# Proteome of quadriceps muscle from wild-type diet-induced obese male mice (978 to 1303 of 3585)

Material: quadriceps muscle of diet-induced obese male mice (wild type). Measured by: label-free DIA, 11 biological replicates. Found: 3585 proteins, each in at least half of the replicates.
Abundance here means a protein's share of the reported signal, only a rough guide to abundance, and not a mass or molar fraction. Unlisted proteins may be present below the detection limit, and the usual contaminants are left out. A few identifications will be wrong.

| Gene | Accession | Name | Share (ppm) | Seen in |
| --- | --- | --- | --- | --- |
| Klhl40 | Q9D783 | Kelch-like protein 40 | 44 | 11/11 |
| Bckdk | O55028 | Branched-chain alpha-ketoacid dehydrogenase kinase | 44 | 11/11 |
| Agpat3 | Q9D517 | 1-acyl-sn-glycerol-3-phosphate acyltransferase gamma | 43 | 11/11 |
| Sephs1 | Q8BH69 | Selenide, water dikinase 1 | 43 | 11/11 |
| Rpl9 | P51410 | Large ribosomal subunit protein uL6 | 43 | 11/11 |
| Myom3 | A2ABU4 | Myomesin-3 | 43 | 11/11 |
| Rpl23a | P62751 | Large ribosomal subunit protein uL23 | 43 | 11/11 |
| Gars1 | Q9CZD3 | Glycine--tRNA ligase | 43 | 11/11 |
| Hnrnpr | Q8VHM5 | Heterogeneous nuclear ribonucleoprotein R | 43 | 11/11 |
| Cp | G3X8Q5 | Isoform of Q61147, Ceruloplasmin | 43 | 11/11 |
| Sorbs2 | Q3UTJ2 | Sorbin and SH3 domain-containing protein 2 | 43 | 11/11 |
| Hsd17b8 | P50171 | (3R)-3-hydroxyacyl-CoA dehydrogenase | 43 | 11/11 |
| Coro1b | Q9WUM3 | Coronin-1B | 43 | 10/11 |
| Tgfbi | P82198 | Transforming growth factor-beta-induced protein ig-h3 | 43 | 11/11 |
| Txndc5 | Q91W90 | Thioredoxin domain-containing protein 5 | 43 | 11/11 |
| Atp2a2 | O55143 | Sarcoplasmic/endoplasmic reticulum calcium ATPase 2 | 43 | 11/11 |
| Slc25a31 | Q3V132 | ADP/ATP translocase 4 | 43 | 6/11 |
| Rpl36 | P47964 | Large ribosomal subunit protein eL36 | 43 | 10/11 |
| Kyat1 | Q8BTY1 | Kynurenine--oxoglutarate transaminase 1 | 43 | 11/11 |
| Paics | Q9DCL9 | Bifunctional phosphoribosylaminoimidazole carboxylase/phosphoribosylaminoimidazole succinocarboxamide synthetase | 43 | 11/11 |
| Nfs1 | Q9Z1J3 | Cysteine desulfurase | 43 | 11/11 |
| Usp14 | Q9JMA1 | Ubiquitin carboxyl-terminal hydrolase 14 | 42 | 11/11 |
| Mccc2 | Q3ULD5 | Methylcrotonoyl-CoA carboxylase beta chain, mitochondrial | 42 | 11/11 |
| Mgst1 | Q91VS7 | Microsomal glutathione S-transferase 1 | 42 | 11/11 |
| Grhpr | Q91Z53 | Glyoxylate reductase/hydroxypyruvate reductase | 42 | 11/11 |
| Cat | P24270 | Catalase | 42 | 11/11 |
| Homer1 | Q9Z2Y3 | Homer protein homolog 1 | 42 | 11/11 |
| Actr1a | P61164 | Alpha-centractin | 42 | 11/11 |
| Rps13 | P62301 | Small ribosomal subunit protein uS15 | 42 | 10/11 |
| Dync1i1 | O88485 | Cytoplasmic dynein 1 intermediate chain 1 | 42 | 7/11 |
| Sqor | Q9R112 | Sulfide:quinone oxidoreductase, mitochondrial | 42 | 11/11 |
| Vmp1 | Q99KU0 | Vacuole membrane protein 1 | 42 | 8/11 |
| Ppp3cb | P48453 | Serine/threonine-protein phosphatase 2B catalytic subunit beta isoform | 42 | 11/11 |
| Utrn | E9Q6R7 | Utrophin | 42 | 11/11 |
| Psma5 | Q9Z2U1 | Proteasome subunit alpha type-5 | 42 | 11/11 |
| Gnb1 | P62874 | Guanine nucleotide-binding protein G(I)/G(S)/G(T) subunit beta-1 | 42 | 9/11 |
| Eppk1 | Q8R0W0 | Epiplakin | 42 | 7/11 |
| Sirt5 | Q8K2C6 | NAD-dependent protein deacylase sirtuin-5, mitochondrial | 42 | 11/11 |
| Prph | P15331 | Peripherin | 41 | 11/11 |
| Eif3e | P60229 | Eukaryotic translation initiation factor 3 subunit E | 41 | 11/11 |
| Rac1 | P63001 | Ras-related C3 botulinum toxin substrate 1 | 41 | 11/11 |
| Tulp4 | Q9JIL5 | Tubby-related protein 4 | 41 | 7/11 |
| Psma6 | Q9QUM9 | Proteasome subunit alpha type-6 | 41 | 11/11 |
| Pygl | Q9ET01 | Glycogen phosphorylase, liver form | 41 | 11/11 |
| Mvp | Q9EQK5 | Major vault protein | 41 | 11/11 |
| Pank4 | Q80YV4 | 4'-phosphopantetheine phosphatase | 41 | 11/11 |
| Eif4e | P63073 | Eukaryotic translation initiation factor 4E | 41 | 11/11 |
| Acad9 | Q8JZN5 | Complex I assembly factor ACAD9, mitochondrial | 41 | 11/11 |
| Mat2a | Q3THS6 | S-adenosylmethionine synthase isoform type-2 | 41 | 10/11 |
| Sema3c | Q62181 | Semaphorin-3C | 41 | 7/11 |
| Ube3a | O08759 | Ubiquitin-protein ligase E3A | 41 | 11/11 |
| Acox3 | Q9EPL9 | Peroxisomal acyl-coenzyme A oxidase 3 | 41 | 9/11 |
| Map2k3 | O09110 | Dual specificity mitogen-activated protein kinase kinase 3 | 41 | 11/11 |
| Add3 | Q9QYB5 | Gamma-adducin | 41 | 11/11 |
| Map2k1 | P31938 | Dual specificity mitogen-activated protein kinase kinase 1 | 40 | 11/11 |
| Rfk | Q8CFV9 | Riboflavin kinase | 40 | 11/11 |
| Cul4a | Q3TCH7 | Cullin-4A | 40 | 11/11 |
| Tuba3a | P05214 | Tubulin alpha-3 chain | 40 | 10/11 |
| Elob | P62869 | Elongin-B | 40 | 10/11 |
| Cav2 | Q9WVC3 | Caveolin-2 | 40 | 11/11 |
| Pa2g4 | P50580 | Proliferation-associated protein 2G4 | 40 | 11/11 |
| Hspb7 | P35385 | Heat shock protein beta-7 | 40 | 11/11 |
| Snx12 | Q3TGS7 | Isoform of O70493, PX domain-containing protein | 40 | 10/11 |
| Nedd4 | P46935 | E3 ubiquitin-protein ligase NEDD4 | 40 | 11/11 |
| Lrpprc | Q6PB66 | Leucine-rich PPR motif-containing protein, mitochondrial | 40 | 11/11 |
| Ppp1cb | P62141 | Serine/threonine-protein phosphatase PP1-beta catalytic subunit | 40 | 10/11 |
| Fxr1 | Q61584 | RNA-binding protein FXR1 | 40 | 11/11 |
| Mybpc1 | A0A571BEN1 | Myosin-binding protein C, slow-type | 40 | 11/11 |
| Dync1i2 | O88487 | Cytoplasmic dynein 1 intermediate chain 2 | 40 | 11/11 |
| Ppp1r3a | Q99MR9 | Protein phosphatase 1 regulatory subunit 3A | 40 | 11/11 |
| Sdf2 | Q9DCT5 | Stromal cell-derived factor 2 | 40 | 11/11 |
| Nomo1 | Q6GQT9 | BOS complex subunit NOMO1 | 40 | 11/11 |
| Serpinh1 | P19324 | Serpin H1 | 40 | 11/11 |
| Fermt2 | Q8CIB5 | Fermitin family homolog 2 | 40 | 11/11 |
| Hnrnph1 | O35737 | Heterogeneous nuclear ribonucleoprotein H | 39 | 8/11 |
| Thy1 | P01831 | Thy-1 membrane glycoprotein | 39 | 11/11 |
| Lman1 | Q9D0F3 | Protein ERGIC-53 | 39 | 11/11 |
| Eif4g2 | G3XA17 | Isoform of Q62448, Eukaryotic translation initiation factor 4 gamma 2 | 39 | 11/11 |
| Iars1 | Q8BU30 | Isoleucine--tRNA ligase, cytoplasmic | 39 | 11/11 |
| Eif2s3x | Q9Z0N1 | Eukaryotic translation initiation factor 2 subunit 3, X-linked | 39 | 11/11 |
| Fxn | O35943 | Frataxin, mitochondrial | 39 | 11/11 |
| Kpna3 | O35344 | Importin subunit alpha-4 | 39 | 11/11 |
| Nrap | Q80XB4 | Nebulin-related-anchoring protein | 39 | 11/11 |
| Cox20 | Q9D7J4 | Cytochrome c oxidase assembly protein COX20, mitochondrial | 39 | 11/11 |
| Aco1 | P28271 | Cytoplasmic aconitate hydratase | 39 | 11/11 |
| Vcl | Q64727 | Vinculin | 39 | 11/11 |
| Fam98a | Q3TJZ6 | Protein FAM98A | 39 | 11/11 |
| Pdcd6ip | Q9WU78 | Programmed cell death 6-interacting protein | 39 | 11/11 |
| Ighg2c | A0A0A6YY53 | Isoform of F6TQW2, Immunoglobulin heavy constant gamma 2C | 39 | 11/11 |
| Ndufa6 | Q9CQZ5 | NADH dehydrogenase [ubiquinone] 1 alpha subcomplex subunit 6 | 39 | 11/11 |
| Mmgt1 | Q8K273 | ER membrane protein complex subunit 5 | 39 | 8/11 |
| Psme4 | Q5SSW2 | Proteasome activator complex subunit 4 | 38 | 11/11 |
| Atox1 | O08997 | Copper transport protein ATOX1 | 38 | 11/11 |
| Cavin4 | A2AMM0 | Caveolae-associated protein 4 | 38 | 11/11 |
| Aoc3 | O70423 | Amine oxidase [copper-containing] 3 | 38 | 8/11 |
| Csrp1 | P97315 | Cysteine and glycine-rich protein 1 | 38 | 11/11 |
| Ahnak | E9Q616 | PDZ domain-containing protein | 38 | 11/11 |
| Tars1 | Q9D0R2 | Threonine--tRNA ligase 1, cytoplasmic | 38 | 11/11 |
| Mdp1 | Q9D967 | Magnesium-dependent phosphatase 1 | 38 | 11/11 |
| Mix23 | Q8R3Q6 | Protein MIX23 | 38 | 10/11 |
| Nid2 | O88322 | Nidogen-2 | 38 | 11/11 |
| Atl1 | Q8BH66 | Atlastin-1 | 38 | 8/11 |
| Snrpb/Snrpn | P27048 | Small nuclear ribonucleoprotein-associated protein B | 38 | 9/11 |
| Mtx2 | O88441 | Metaxin-2 | 38 | 11/11 |
| Them6 | Q80ZW2 | Protein THEM6 | 38 | 9/11 |
| Acaca | Q5SWU9 | Acetyl-CoA carboxylase 1 | 38 | 11/11 |
| Mars1 | Q68FL6 | Methionine--tRNA ligase, cytoplasmic | 38 | 11/11 |
| Vps35 | Q9EQH3 | Vacuolar protein sorting-associated protein 35 | 38 | 11/11 |
| Gfm1 | Q8K0D5 | Elongation factor G, mitochondrial | 38 | 11/11 |
| Cfl1 | P18760 | Cofilin-1 | 38 | 11/11 |
| Bzw2 | Q91VK1 | eIF5-mimic protein 1 | 38 | 10/11 |
| Oxsr1 | Q6P9R2 | Serine/threonine-protein kinase OSR1 | 38 | 11/11 |
| Pin4 | Q9CWW6 | Peptidyl-prolyl cis-trans isomerase NIMA-interacting 4 | 38 | 11/11 |
| Camk2d | Q6PHZ2 | Calcium/calmodulin-dependent protein kinase type II subunit delta | 38 | 11/11 |
| Hspa12b | Q9CZJ2 | Heat shock 70 kDa protein 12B | 38 | 10/11 |
| Qars1 | Q8BML9 | Glutamine--tRNA ligase | 38 | 11/11 |
| Msn | P26041 | Moesin | 38 | 11/11 |
| Snd1 | Q78PY7 | Staphylococcal nuclease domain-containing protein 1 | 38 | 11/11 |
| Hm13 | Q9D8V0 | Signal peptide peptidase | 38 | 8/11 |
| Ppp1r2 | Q9DCL8 | Protein phosphatase inhibitor 2 | 38 | 11/11 |
| Ank2 | Q8C8R3 | Ankyrin-2 | 38 | 11/11 |
| Enpp4 | Q8BTJ4 | Bis(5'-adenosyl)-triphosphatase enpp4 | 38 | 10/11 |
| Hspb6 | Q5EBG6 | Heat shock protein beta-6 | 38 | 11/11 |
| Enoph1 | Q8BGB7 | Enolase-phosphatase E1 | 38 | 11/11 |
| Abcf2 | Q99LE6 | ATP-binding cassette sub-family F member 2 | 37 | 10/11 |
| Bola1 | Q9D8S9 | BolA-like protein 1 | 37 | 8/11 |
| Me3 | Q8BMF3 | NADP-dependent malic enzyme, mitochondrial | 37 | 11/11 |
| Tbrg4 | Q91YM4 | FAST kinase domain-containing protein 4 | 37 | 11/11 |
| Psmd9 | Q9CR00 | 26S proteasome non-ATPase regulatory subunit 9 | 37 | 11/11 |
| Rtn3 | Q9ES97 | Reticulon-3 | 37 | 10/11 |
| Prkca | Q4VA93 | Isoform of P20444, Protein kinase C | 37 | 11/11 |
| Ctps1 | P70698 | CTP synthase 1 | 37 | 10/11 |
| Sgcb | P82349 | Beta-sarcoglycan | 37 | 11/11 |
| Bphl | Q8R164 | Serine hydrolase BPHL | 37 | 11/11 |
| Cavin2 | Q63918 | Caveolae-associated protein 2 | 37 | 11/11 |
| Dnajc19 | Q9CQV7 | Mitochondrial import inner membrane translocase subunit TIM14 | 37 | 11/11 |
| Psmb4 | P99026 | Proteasome subunit beta type-4 | 37 | 10/11 |
| Gspt1 | Q8R050 | Eukaryotic peptide chain release factor GTP-binding subunit ERF3A | 37 | 8/11 |
| Map1b | P14873 | Microtubule-associated protein 1B | 37 | 11/11 |
| Ahsa1 | Q8BK64 | Activator of 90 kDa heat shock protein ATPase homolog 1 | 37 | 11/11 |
| Naca | P70670 | Nascent polypeptide-associated complex subunit alpha, muscle-specific form | 37 | 11/11 |
| Gna11 | P21278 | Guanine nucleotide-binding protein subunit alpha-11 | 37 | 11/11 |
| As3mt | Q91WU5 | Arsenite methyltransferase | 37 | 11/11 |
| Tspan8 | Q8R3G9 | Tetraspanin-8 | 37 | 10/11 |
| Cpa3 | P15089 | Mast cell carboxypeptidase A | 36 | 11/11 |
| Pgd | Q9DCD0 | 6-phosphogluconate dehydrogenase, decarboxylating | 36 | 11/11 |
| Dusp29 | Q8BK84 | Dual specificity phosphatase 29 | 36 | 11/11 |
| Aarsd1 | Q3THG9 | Alanyl-tRNA editing protein Aarsd1 | 36 | 11/11 |
| Ctps2 | P70303 | CTP synthase 2 | 36 | 10/11 |
| Fnta | Q61239 | Protein farnesyltransferase/geranylgeranyltransferase type-1 subunit alpha | 36 | 11/11 |
| Dmac2l | Q9CRA7 | ATP synthase subunit s, mitochondrial | 36 | 11/11 |
| Bsg | P18572 | Basigin | 36 | 10/11 |
| Set | Q9EQU5 | Protein SET | 36 | 11/11 |
| Ndufa3 | Q9CQ91 | NADH dehydrogenase [ubiquinone] 1 alpha subcomplex subunit 3 | 36 | 11/11 |
| Gstk1 | Q9DCM2 | Glutathione S-transferase kappa 1 | 36 | 11/11 |
| Ap2a1 | P17426 | AP-2 complex subunit alpha-1 | 36 | 11/11 |
| Gfer | P56213 | FAD-linked sulfhydryl oxidase ALR | 36 | 11/11 |
| Arpc2 | Q9CVB6 | Actin-related protein 2/3 complex subunit 2 | 36 | 11/11 |
| Gphn | Q8BUV3 | Gephyrin | 36 | 11/11 |
| Fabp1 | P12710 | Fatty acid-binding protein, liver | 36 | 10/11 |
| Mlf1 | Q9QWV4 | Myeloid leukemia factor 1 | 36 | 11/11 |
| Abhd16a | Q9Z1Q2 | Phosphatidylserine lipase ABHD16A | 36 | 10/11 |
| Metap2 | O08663 | Methionine aminopeptidase 2 | 36 | 11/11 |
| Acat2 | Q8CAY6 | Acetyl-CoA acetyltransferase, cytosolic | 35 | 11/11 |
| Tln1 | P26039 | Talin-1 | 35 | 11/11 |
| Arhgdib | Q61599 | Rho GDP-dissociation inhibitor 2 | 35 | 11/11 |
| Bola2 | Q8BGS2 | BolA-like protein 2 | 35 | 11/11 |
| Rab7a | P51150 | Ras-related protein Rab-7a | 35 | 11/11 |
| Fn1 | P11276 | Fibronectin | 35 | 11/11 |
| Rpl4 | Q9D8E6 | Large ribosomal subunit protein uL4 | 35 | 11/11 |
| Vwa5a | Q99KC8 | von Willebrand factor A domain-containing protein 5A | 35 | 11/11 |
| Bcap29 | Q61334 | B-cell receptor-associated protein 29 | 35 | 11/11 |
| Pmpca | Q9DC61 | Mitochondrial-processing peptidase subunit alpha | 35 | 11/11 |
| Uggt1 | Q6P5E4 | UDP-glucose:glycoprotein glucosyltransferase 1 | 35 | 11/11 |
| Ptpn11 | P35235 | Tyrosine-protein phosphatase non-receptor type 11 | 35 | 11/11 |
| Rpl29 | P47915 | Large ribosomal subunit protein eL29 | 35 | 11/11 |
| Tmbim6 | Q9D2C7 | Bax inhibitor 1 | 35 | 11/11 |
| Ogt | Q8CGY8 | UDP-N-acetylglucosamine--peptide N-acetylglucosaminyltransferase 110 kDa subunit | 35 | 11/11 |
| Sqstm1 | Q64337 | Sequestosome-1 | 35 | 11/11 |
| Bcap31 | Q61335 | B-cell receptor-associated protein 31 | 35 | 11/11 |
| Ndufaf4 | Q9D1H6 | NADH dehydrogenase [ubiquinone] 1 alpha subcomplex assembly factor 4 | 35 | 11/11 |
| Mtfp1 | Q9CRB8 | Mitochondrial fission process protein 1 | 35 | 11/11 |
| Txnrd1 | Q9JMH6 | Thioredoxin reductase 1, cytoplasmic | 34 | 11/11 |
| Stk38l | Q7TSE6 | Serine/threonine-protein kinase 38-like | 34 | 8/11 |
| Strap | Q9Z1Z2 | Serine-threonine kinase receptor-associated protein | 34 | 11/11 |
| Limd1 | Q9QXD8 | LIM domain-containing protein 1 | 34 | 11/11 |
| Ktn1 | A0A087WP85 | Isoform of Q61595, Rib_recp_KP_reg domain-containing protein | 34 | 11/11 |
| Myh9 | Q8VDD5 | Myosin-9 | 34 | 11/11 |
| Ddb1 | Q3U1J4 | DNA damage-binding protein 1 | 34 | 11/11 |
| Lama4 | P97927 | Laminin subunit alpha-4 | 34 | 11/11 |
| Ncl | P09405 | Nucleolin | 34 | 11/11 |
| Apool | Q78IK4 | MICOS complex subunit Mic27 | 34 | 11/11 |
| Creld1 | Q91XD7 | Protein disulfide isomerase Creld1 | 34 | 11/11 |
| Col6a5 | A6H584 | Collagen alpha-5(VI) chain | 34 | 10/11 |
| Rpl30 | P62889 | Large ribosomal subunit protein eL30 | 34 | 10/11 |
| Gstz1 | A0A1Y7VJZ2 | Isoform of Q9WVL0, Maleylacetoacetate isomerase | 34 | 11/11 |
| Diaph1 | O08808 | Protein diaphanous homolog 1 | 34 | 11/11 |
| Blmh | Q8R016 | Bleomycin hydrolase | 34 | 11/11 |
| Serpinc1 | P32261 | Antithrombin-III | 34 | 11/11 |
| Selenoi | Q80TA1 | Ethanolaminephosphotransferase 1 | 34 | 9/11 |
| Atad1 | Q9D5T0 | Outer mitochondrial transmembrane helix translocase | 34 | 11/11 |
| Ubr4 | A2AN08 | E3 ubiquitin-protein ligase UBR4 | 34 | 11/11 |
| Nras | P08556 | GTPase NRas | 34 | 11/11 |
| Mipep | A6H611 | Mitochondrial intermediate peptidase | 34 | 11/11 |
| Scn1b | P97952 | Sodium channel regulatory subunit beta-1 | 34 | 11/11 |
| Pals2 | Q9JLB0 | Protein PALS2 | 34 | 11/11 |
| Isoc1 | Q91V64 | Isochorismatase domain-containing protein 1 | 34 | 11/11 |
| Oxnad1 | Q8VE38 | Oxidoreductase NAD-binding domain-containing protein 1 | 34 | 11/11 |
| Phf5a | P83870 | PHD finger-like domain-containing protein 5A | 34 | 11/11 |
| Myh3 | P13541 | Myosin-3 | 33 | 7/11 |
| Ywhab | Q9CQV8 | 14-3-3 protein beta/alpha | 33 | 11/11 |
| Eif3c | Q8R1B4 | Eukaryotic translation initiation factor 3 subunit C | 33 | 11/11 |
| Bdh1 | Q80XN0 | D-beta-hydroxybutyrate dehydrogenase, mitochondrial | 33 | 11/11 |
| Psmd13 | Q9WVJ2 | 26S proteasome non-ATPase regulatory subunit 13 | 33 | 11/11 |
| Psma3 | O70435 | Proteasome subunit alpha type-3 | 33 | 11/11 |
| Blvrb | Q923D2 | Flavin reductase (NADPH) | 33 | 11/11 |
| Myo18a | Q9JMH9 | Unconventional myosin-XVIIIa | 33 | 11/11 |
| Eif4g1 | Q6NZJ6 | Eukaryotic translation initiation factor 4 gamma 1 | 33 | 11/11 |
| Ablim2 | E9Q4K0 | Isoform of Q8BL65, Actin-binding LIM protein 2 | 33 | 11/11 |
| Gpihbp1 | Q9D1N2 | Glycosylphosphatidylinositol-anchored high density lipoprotein-binding protein 1 | 33 | 11/11 |
| Ptrhd1 | D3Z4S3 | Putative peptidyl-tRNA hydrolase PTRHD1 | 33 | 11/11 |
| Epm2a | Q9WUA5 | Laforin | 32 | 8/11 |
| Sh3glb1 | Q9JK48 | Endophilin-B1 | 32 | 10/11 |
| Tbcb | Q9D1E6 | Tubulin-folding cofactor B | 32 | 11/11 |
| Spag9 | Q58A65 | C-Jun-amino-terminal kinase-interacting protein 4 | 32 | 11/11 |
| Cul1 | Q9WTX6 | Cullin-1 | 32 | 11/11 |
| Sptb | Q3UGX2 | Isoform of P15508, Spectrin beta chain | 32 | 11/11 |
| Prxl2a | Q9CYH2 | Peroxiredoxin-like 2A | 32 | 11/11 |
| Apoc1 | P34928 | Apolipoprotein C-I | 32 | 10/11 |
| Xpo1 | Q6P5F9 | Exportin-1 | 32 | 11/11 |
| Fahd1 | Q8R0F8 | Oxaloacetate tautomerase FAHD1, mitochondrial | 32 | 11/11 |
| Acadsb | Q9DBL1 | Short/branched chain specific acyl-CoA dehydrogenase, mitochondrial | 32 | 11/11 |
| Cbfb | Q08024 | Core-binding factor subunit beta | 32 | 10/11 |
| Hint2 | Q9D0S9 | Adenosine 5'-monophosphoramidase HINT2 | 32 | 11/11 |
| Myl9 | Q9CQ19 | Myosin regulatory light polypeptide 9 | 32 | 11/11 |
| Ap2m1 | P84091 | AP-2 complex subunit mu | 32 | 10/11 |
| Canx | P35564 | Calnexin | 32 | 11/11 |
| Arpc1a | Q9R0Q6 | Actin-related protein 2/3 complex subunit 1A | 32 | 10/11 |
| Ckap4 | Q8BMK4 | Cytoskeleton-associated protein 4 | 32 | 7/11 |
| Mknk1 | O08605 | MAP kinase-interacting serine/threonine-protein kinase 1 | 32 | 11/11 |
| Clpb | Q60649 | Mitochondrial disaggregase | 32 | 10/11 |
| Septin11 | Q8C1B7 | Septin-11 | 32 | 11/11 |
| Eif1 | P48024 | Eukaryotic translation initiation factor 1 | 32 | 11/11 |
| Fga | E9PV24 | Fibrinogen alpha chain | 32 | 11/11 |
| Pmm2 | Q9Z2M7 | Phosphomannomutase 2 | 32 | 11/11 |
| Sptan1 | A3KGU9 | Isoform of P16546, Spectrin alpha chain, non-erythrocytic 1 | 32 | 11/11 |
| Cpe | Q00493 | Carboxypeptidase E | 32 | 11/11 |
| Atp1a3 | Q6PIC6 | Sodium/potassium-transporting ATPase subunit alpha-3 | 32 | 11/11 |
| Zbtb16 | Q3UQ17 | Zinc finger and BTB domain-containing 16 | 32 | 11/11 |
| Esd | Q9R0P3 | S-formylglutathione hydrolase | 31 | 11/11 |
| Eif3k | Q9DBZ5 | Eukaryotic translation initiation factor 3 subunit K | 31 | 11/11 |
| Dhdh | Q9DBB8 | Trans-1,2-dihydrobenzene-1,2-diol dehydrogenase | 31 | 11/11 |
| Mrpl46 | Q9EQI8 | Large ribosomal subunit protein mL46 | 31 | 11/11 |
| Hrg | Q9ESB3 | Histidine-rich glycoprotein | 31 | 11/11 |
| Huwe1 | Q7TMY8 | E3 ubiquitin-protein ligase HUWE1 | 31 | 11/11 |
| Ddx5 | Q61656 | Probable ATP-dependent RNA helicase DDX5 | 31 | 11/11 |
| Mrps35 | Q8BJZ4 | Small ribosomal subunit protein mS35 | 31 | 11/11 |
| Tpm4 | Q6IRU2 | Tropomyosin alpha-4 chain | 31 | 11/11 |
| Psmb3 | Q9R1P1 | Proteasome subunit beta type-3 | 31 | 11/11 |
| Slc4a1 | P04919 | Band 3 anion transport protein | 31 | 11/11 |
| Acacb | E9Q4Z2 | Acetyl-CoA carboxylase 2 | 31 | 11/11 |
| Ighm | P01872 | Immunoglobulin heavy constant mu | 31 | 11/11 |
| Cab39l | Q9DB16 | Calcium-binding protein 39-like | 31 | 10/11 |
| Lpcat3 | Q91V01 | Lysophospholipid acyltransferase 5 | 31 | 10/11 |
| Matr3 | Q8K310 | Matrin-3 | 31 | 11/11 |
| Tbc1d17 | Q8BYH7 | TBC1 domain family member 17 | 31 | 8/11 |
| Thrap3 | Q569Z6 | Thyroid hormone receptor-associated protein 3 | 31 | 11/11 |
| Yars | A2A7S7 | Isoform of Q91WQ3, Tyrosine--tRNA ligase | 31 | 7/11 |
| Pfn1 | P62962 | Profilin-1 | 31 | 11/11 |
| Mapre3 | Q6PER3 | Microtubule-associated protein RP/EB family member 3 | 31 | 11/11 |
| Tmod1 | P49813 | Tropomodulin-1 | 30 | 11/11 |
| Slirp | Q9D8T7 | SRA stem-loop-interacting RNA-binding protein, mitochondrial | 30 | 11/11 |
| Samhd1 | Q60710 | Deoxynucleoside triphosphate triphosphohydrolase SAMHD1 | 30 | 11/11 |
| Tacc2 | E9Q8T1 | Isoform of Q9JJG0, TACC_C domain-containing protein | 30 | 11/11 |
| Sec31a | Q3UPL0 | Protein transport protein Sec31A | 30 | 11/11 |
| Gnb2 | P62880 | Guanine nucleotide-binding protein G(I)/G(S)/G(T) subunit beta-2 | 30 | 9/11 |
| Mettl7a1 | Q8C6B0 | Isoform of Q8C6B0, Methyltransf_11 domain-containing protein | 30 | 8/11 |
| MGI:1914540 | Q9CRC3 | UPF0235 protein C15orf40 homolog | 30 | 11/11 |
| Lmnb2 | P21619 | Lamin-B2 | 30 | 11/11 |
| Ak3 | Q9WTP7 | GTP:AMP phosphotransferase AK3, mitochondrial | 30 | 11/11 |
| Hsd17b11 | Q9EQ06 | Estradiol 17-beta-dehydrogenase 11 | 30 | 11/11 |
| Eef1e1 | Q9D1M4 | Eukaryotic translation elongation factor 1 epsilon-1 | 30 | 11/11 |
| Cdh5 | P55284 | Cadherin-5 | 30 | 9/11 |
| Gde1 | Q9JL56 | Glycerophosphodiester phosphodiesterase 1 | 30 | 9/11 |
| Gba1 | P17439 | Lysosomal acid glucosylceramidase | 30 | 9/11 |
| Acp1 | Q9D358 | Low molecular weight phosphotyrosine protein phosphatase | 30 | 9/11 |
| Hccs | P53702 | Holocytochrome c-type synthase | 30 | 11/11 |
| Aars1 | Q8BGQ7 | Alanine--tRNA ligase, cytoplasmic | 30 | 11/11 |
| Vps36 | Q91XD6 | Vacuolar protein-sorting-associated protein 36 | 30 | 10/11 |
| Dnm1 | P39053 | Dynamin-1 | 30 | 10/11 |
| Parvb | Q9ES46 | Beta-parvin | 30 | 11/11 |
| Mup1 | P11588 | Major urinary protein 1 | 30 | 8/11 |
| Col18a1 | P39061 | Collagen alpha-1(XVIII) chain | 30 | 8/11 |
| Twf2 | Q9Z0P5 | Twinfilin-2 | 29 | 9/11 |
| Bckdhb | Q6P3A8 | 2-oxoisovalerate dehydrogenase subunit beta, mitochondrial | 29 | 11/11 |
| Adh1 | P00329 | Alcohol dehydrogenase 1 | 29 | 11/11 |
| Sec23ip | Q6NZC7 | SEC23-interacting protein | 29 | 11/11 |
| Ei24 | Q61070 | Etoposide-induced protein 2.4 | 29 | 11/11 |
| Ubxn1 | Q922Y1 | UBX domain-containing protein 1 | 29 | 10/11 |
| Kyat3 | Q71RI9 | Kynurenine--oxoglutarate transaminase 3 | 29 | 11/11 |
| Mrpl50 | Q8VDT9 | Large ribosomal subunit protein mL50 | 29 | 9/11 |
| Atad3a | Q925I1 | ATPase family AAA domain-containing protein 3A | 29 | 11/11 |
| Col4a2 | P08122 | Collagen alpha-2(IV) chain | 29 | 8/11 |
| Nsfl1c | Q9CZ44 | NSFL1 cofactor p47 | 29 | 11/11 |
| Sntb2 | Q61235 | Beta-2-syntrophin | 29 | 10/11 |
| Nos1 | F8WGF2 | Isoform of Q9Z0J4, Constitutive NOS | 29 | 11/11 |
| Dpp3 | Q99KK7 | Dipeptidyl peptidase 3 | 29 | 11/11 |
| Vps29 | Q9QZ88 | Vacuolar protein sorting-associated protein 29 | 29 | 11/11 |
| Tsnax | Q9QZE7 | Translin-associated protein X | 29 | 10/11 |
| Tom1l2 | Q5SRX1 | TOM1-like protein 2 | 29 | 11/11 |
| Psmc6 | P62334 | 26S proteasome regulatory subunit 10B | 29 | 11/11 |
| Nlrx1 | Q3TL44 | NLR family member X1 | 29 | 8/11 |
| MGI:1915066 | E0CYV9 | Uncharacterized protein C4orf54 homolog | 29 | 11/11 |
| Cluh | A0A0R4J140 | Isoform of Q5SW19, Clustered mitochondria protein homolog | 28 | 11/11 |
| Psma2 | P49722 | Proteasome subunit alpha type-2 | 28 | 11/11 |
| Nsf | P46460 | Vesicle-fusing ATPase | 28 | 11/11 |
| Nans | Q99J77 | N-acetylneuraminate-9-phosphate synthase | 28 | 11/11 |
| Tbc1d4 | Q8BYJ6 | TBC1 domain family member 4 | 28 | 8/11 |
| Ago2 | Q8CJG0 | Protein argonaute-2 | 28 | 11/11 |
| Oma1 | Q9D8H7 | Metalloendopeptidase OMA1, mitochondrial | 28 | 9/11 |
| Clcn1 | Q64347 | Chloride channel protein 1 | 28 | 11/11 |
| Mcee | Q9D1I5 | Methylmalonyl-CoA epimerase, mitochondrial | 28 | 11/11 |
| Ensa | P60840 | Alpha-endosulfine | 28 | 11/11 |
| Akr1b10 | G5E895 | Aldo-keto reductase family 1, member B10 (aldose reductase) | 28 | 11/11 |
| Oxa1l | Q8BGA9 | Mitochondrial inner membrane protein OXA1L | 28 | 9/11 |
| Cox6a1 | P43024 | Cytochrome c oxidase subunit 6A1, mitochondrial | 28 | 11/11 |